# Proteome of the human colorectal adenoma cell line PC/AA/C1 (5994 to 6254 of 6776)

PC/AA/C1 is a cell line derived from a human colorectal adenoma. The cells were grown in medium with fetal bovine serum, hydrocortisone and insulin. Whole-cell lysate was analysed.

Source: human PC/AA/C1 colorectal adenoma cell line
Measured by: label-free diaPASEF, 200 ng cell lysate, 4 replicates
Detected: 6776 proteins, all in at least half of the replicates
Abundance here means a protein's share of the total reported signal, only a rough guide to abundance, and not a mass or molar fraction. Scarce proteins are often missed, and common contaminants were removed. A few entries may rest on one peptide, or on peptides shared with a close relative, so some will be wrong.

gene_name	amount (ppm)	found_in
METTL13	5.1	4/4
SLCO3A1	5	4/4
ARFGEF1	5	4/4
PDSS1	5	4/4
ASMTL	5	4/4
RALBP1	5	4/4
ALAS1	5	4/4
NFE2L1	5	4/4
MBTPS1	5	4/4
ATP2C1	5	4/4
HK1	5	3/4
ALG9	5	4/4
KEAP1	5	4/4
ENTPD5	5	4/4
YTHDC2	5	3/4
NACA4P	5	4/4
GTPBP1	5	4/4
HBS1L	5	4/4
RTCA	5	4/4
PDZK1	4.9	3/4
ZNF143	4.9	4/4
CCDC30	4.9	2/4
C4orf46	4.9	4/4
MROH1	4.9	4/4
FRAS1	4.9	4/4
ITM2C	4.9	3/4
OGFOD1	4.9	3/4
TSPAN9	4.9	4/4
DLG5	4.9	4/4
IQGAP2	4.9	4/4
JOSD1	4.9	3/4
CENPT	4.9	4/4
NAA25	4.9	4/4
TUBGCP2	4.9	4/4
MID1	4.9	3/4
MYT1	4.8	4/4
VPS53	4.8	4/4
SCAND1	4.8	4/4
RPP38	4.8	4/4
PPP1R37	4.8	4/4
CLDN7	4.8	4/4
HAUS3	4.8	4/4
TRMT5	4.8	4/4
CCPG1	4.8	4/4
VPS13A	4.8	3/4
ABI2	4.8	4/4
ABCF3	4.8	4/4
PLCB4	4.8	4/4
LRRC75A	4.8	4/4
TMEM45B	4.8	4/4
BIRC6	4.8	4/4
EED	4.8	4/4
BCAP29	4.8	4/4
PIK3C3	4.8	4/4
AWAT2	4.8	2/4
FANCI	4.8	3/4
EEIG1	4.8	3/4
CCDC59	4.7	4/4
FAM117A	4.7	3/4
PRDM10	4.7	4/4
OLFML2B	4.7	2/4
ZNF732	4.7	4/4
GRK2	4.7	4/4
SFXN2	4.7	4/4
MTPAP	4.7	4/4
PRKAG1	4.7	3/4
CYP2J2	4.7	4/4
TGM2	4.7	3/4
ZFHX3	4.7	4/4
NOC3L	4.7	4/4
TMEM165	4.7	4/4
BASP1	4.7	2/4
ZNF444	4.7	3/4
PTGR3	4.7	4/4
TMEM161A	4.7	3/4
SSBP4	4.7	4/4
DNAJC24	4.6	4/4
HELLS	4.6	4/4
ABCC4	4.6	4/4
TMEM176A	4.6	3/4
ROCK1	4.6	4/4
NFATC3	4.6	4/4
GCNT1	4.6	2/4
DPH3	4.6	4/4
ARMC1	4.6	4/4
LTBP1	4.6	4/4
POLR1E	4.6	4/4
NRXN3	4.6	4/4
THAP4	4.6	4/4
FN3K	4.6	4/4
PMS2P11	4.6	4/4
NSMCE1	4.6	3/4
DLGAP5	4.6	3/4
RAB2B	4.6	4/4
NHEJ1	4.6	4/4
MTMR1	4.6	4/4
CDKAL1	4.5	4/4
CUL1	4.5	4/4
PMAIP1	4.5	4/4
TASOR	4.5	4/4
DIP2A	4.5	4/4
GEMIN4	4.5	4/4
TMEM259	4.5	4/4
LNX1	4.5	4/4
PTS	4.5	4/4
CTDSPL2	4.5	4/4
COMMD1	4.5	4/4
MX1	4.5	4/4
SLC44A4	4.5	4/4
CDCA5	4.5	4/4
SLC38A1	4.5	4/4
CNGA2	4.5	4/4
HEATR5B	4.5	4/4
MKLN1	4.5	4/4
PER1	4.5	4/4
GSTT1	4.5	4/4
WDR45B	4.5	3/4
CENPB	4.5	4/4
RTKN	4.5	4/4
XYLT2	4.5	4/4
PIGK	4.5	4/4
ERN1	4.5	3/4
HIF1AN	4.5	4/4
ZKSCAN8	4.5	4/4
TTI2	4.5	4/4
PIK3R1	4.4	3/4
DTNB	4.4	4/4
PHF21A	4.4	3/4
FKBP1B	4.4	2/4
CELSR2	4.4	4/4
CCL15	4.4	4/4
MGAT4A	4.4	3/4
NT5DC3	4.4	3/4
METRNL	4.4	4/4
TCEAL9	4.4	4/4
RUSC1	4.4	4/4
PCDH15	4.4	2/4
STRIP1	4.4	4/4
AKR1C4	4.4	4/4
ST6GAL1	4.4	4/4
REL	4.4	3/4
LRWD1	4.4	4/4
IPO8	4.4	3/4
TSEN54	4.4	2/4
PIGO	4.4	4/4
CHD9NB	4.4	4/4
CMSS1	4.4	3/4
PTCD1	4.4	4/4
BIRC2	4.3	4/4
GK/GK3	4.3	4/4
DCAF13	4.3	3/4
SDHC	4.3	3/4
CHST14	4.3	4/4
GLIPR2	4.3	4/4
OXCT1	4.3	4/4
HLA-DQB1	4.3	4/4
SLC25A15	4.3	4/4
FCGR1A	4.3	2/4
FAM222B	4.3	2/4
EPN3	4.3	4/4
PWP1	4.3	4/4
DOP1B	4.2	3/4
LARS2	4.2	3/4
FASTKD2	4.2	4/4
CACNA2D2	4.2	2/4
RPS19BP1	4.2	4/4
CDCA4	4.2	4/4
C2orf69	4.2	4/4
MTOR	4.2	4/4
JKAMP	4.2	4/4
SOX21	4.2	4/4
TNKS2	4.2	4/4
BTN3A3	4.2	4/4
AKR1B1	4.2	4/4
NKAPD1	4.2	4/4
KCNK1	4.2	4/4
FNDC3B	4.2	4/4
RRP12	4.2	4/4
CERT1	4.2	4/4
GLTP	4.2	4/4
RICTOR	4.1	4/4
PRUNE1	4.1	4/4
SOD3	4.1	4/4
COQ8B	4.1	4/4
MEX3C	4.1	4/4
GNPAT	4.1	4/4
PHLDB3	4.1	3/4
NLRX1	4.1	4/4
TRMT61B	4.1	4/4
EHBP1	4.1	4/4
PKIB	4.1	4/4
BRAP	4.1	3/4
ZNF587B	4.1	3/4
AGTRAP	4.1	4/4
TEP1	4.1	4/4
MED13	4.1	4/4
RIGI	4.1	4/4
MIIP	4.1	4/4
BCOR	4.1	4/4
RXRA	4.1	4/4
CCDC93	4.1	4/4
PIGG	4.1	4/4
MTFR2	4.1	4/4
KCTD21/KCTD1	4.1	4/4
LDAF1	4.1	4/4
MIOS	4.1	4/4
ADIPOR1	4.1	3/4
VARS2	4	4/4
POLR2G	4	4/4
TATDN3	4	4/4
BTC	4	3/4
ANKIB1	4	4/4
ADISSP	4	3/4
WDHD1	4	4/4
AHDC1	4	3/4
MOCS3	4	3/4
EURL	4	3/4
CDKN2A	4	4/4
DGCR2	4	4/4
SKIC3	3.9	4/4
UQCC1	3.9	4/4
RAPGEF6	3.9	4/4
ULBP3	3.9	3/4
ZFP3	3.9	4/4
PRPSAP1	3.9	4/4
RBKS	3.9	3/4
MDM4	3.9	4/4
NARS2	3.9	3/4
GPAT3	3.9	3/4
ATP7B	3.9	3/4
TIA1	3.9	4/4
ATP13A3	3.9	3/4
SLC35C2	3.9	4/4
STK10	3.9	4/4
FERMT2	3.9	4/4
PCNX2	3.9	3/4
MAPT	3.8	4/4
CEP192	3.8	3/4
FAM83E	3.8	4/4
TONSL	3.8	3/4
Q6ZSR9	3.8	4/4
ELF4	3.8	4/4
PPP1R13B	3.8	4/4
CYB5R2	3.8	4/4
UNKL	3.8	4/4
UGT2B11	3.8	3/4
SMG1	3.8	2/4
SLC29A2	3.8	4/4
PSEN2	3.8	4/4
CHL1	3.8	2/4
SRSF8	3.8	4/4
CECR2	3.8	4/4
CUL4B	3.7	4/4
PLIN2	3.7	4/4
SLC51B	3.7	4/4
MANEAL	3.7	3/4
HDAC3	3.7	4/4
NKIRAS1	3.7	4/4
ASRGL1	3.7	2/4
EMSY	3.7	4/4
POLR2B	3.7	3/4